Title: ECI1 Enoyl-CoA delta isomerase 1, Oryctolagus cuniculus

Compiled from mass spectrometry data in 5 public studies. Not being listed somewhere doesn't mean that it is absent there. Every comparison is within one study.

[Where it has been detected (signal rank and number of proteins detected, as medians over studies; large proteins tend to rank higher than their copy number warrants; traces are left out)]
• liver (Oryctolagus cuniculus with Rabbit haemorrhagic disease virus): no. 200 of 1200 (1 study)
• heart left ventricle: no. 420 of 4300 (1 study)
• liver: no. 200 of 800 (3 studies, 160 to 200)

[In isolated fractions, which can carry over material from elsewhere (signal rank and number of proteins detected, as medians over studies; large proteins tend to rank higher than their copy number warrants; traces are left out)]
• sperm, membranes: no. 180 of 680 (1 study)